Zymomonas mobilis ZMO1410, Bacterioferritin

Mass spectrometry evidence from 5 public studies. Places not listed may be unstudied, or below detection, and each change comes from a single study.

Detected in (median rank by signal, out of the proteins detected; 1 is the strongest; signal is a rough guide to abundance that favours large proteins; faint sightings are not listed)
• cultured cells  rank 310 of 1500 (5 studies, 170 to 710)

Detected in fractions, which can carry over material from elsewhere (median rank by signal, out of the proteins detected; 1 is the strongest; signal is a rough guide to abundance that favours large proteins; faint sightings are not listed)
• cultured cells, culture medium  rank 220 of 1200 (1 study)

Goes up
• oxygen exposure for 120 min vs anaerobic time zero, in Zymomonas mobilis ZM4 cultures in minimal glucose medium: 1.7x (n=3)
• cellobiose-adapted growth vs glucose growth, in cell pellets of Zymomonas mobilis ZM4 expressing Caulobacter crescentus glycosyl hydrolase GH3: 2.3x (n=3)
• aerobic vs anaerobic growth, rich medium, growth phase, in Zymomonas mobilis ZM4 cells grown in rich medium with glucose: 2.7x (n=3)
• aerobic vs anaerobic growth, rich medium, stationary phase, in Zymomonas mobilis ZM4 cells grown in rich medium with glucose: 2.3x (n=3)
• 100% hydrolysate vs minimal medium, in Zymomonas mobilis ZM4 cultures grown anaerobically: 2x (n=3)
• 0.15 M isobutanol vs untreated minimal medium, in Zymomonas mobilis ZM4 cultures grown anaerobically: 1.7x (n=4)

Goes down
• sucrose-adapted growth vs glucose growth, in extracellular fraction (culture supernatant) of Zymomonas mobilis ZM4 expressing Caulobacter crescentus glycosyl hydrolase GH3: 2.3x (n=3)
• minimal vs rich medium, anaerobic, growth phase, in Zymomonas mobilis ZM4 cells grown in minimal medium with glucose vs Zymomonas mobilis ZM4 cells grown in rich medium with glucose: 1.8x (n=3)
• minimal vs rich medium, anaerobic, stationary phase, in Zymomonas mobilis ZM4 cells grown in minimal medium with glucose vs Zymomonas mobilis ZM4 cells grown in rich medium with glucose: 2.4x (n=3)